ptr-23 (PaTched Related family) in Caenorhabditis elegans

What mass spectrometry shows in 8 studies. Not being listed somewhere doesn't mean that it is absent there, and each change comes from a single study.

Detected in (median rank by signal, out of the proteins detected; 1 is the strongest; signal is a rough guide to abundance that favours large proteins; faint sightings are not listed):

- young adult	rank 2100 of 5200 (2 studies, 1100 to 3100)
- dauer larva	rank 2000 of 3100 (1 study)
- whole animal	rank 2800 of 5500 (2 studies, 2600 to 2900)
- larva	rank 2200 of 3300 (1 study)
- whole organism	rank 3500 of 5300 (1 study)
- whole body	rank 3400 of 5000 (2 studies, 3200 to 3600)

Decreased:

- whole adult C. elegans worms; day 5 vs day 1 of adulthood, wild type: quantified only in WT day 1 (n=4)
- 1-day-old adult Caenorhabditis elegans sek-1 mutant worms; cisplatin (300 ug/ml, 6 h) vs untreated, in sek-1 mutants: 1.3× (n=4)